## Danio rerio MYPN (myopalladin)

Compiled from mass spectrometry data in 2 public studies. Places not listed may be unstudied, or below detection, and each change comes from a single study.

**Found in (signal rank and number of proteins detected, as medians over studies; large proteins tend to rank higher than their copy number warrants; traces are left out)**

ventricle	rank 3100 of 5000 (1 study)
embryo	rank 4000 of 7700 (1 study)
atrium	rank 3700 of 5300 (1 study)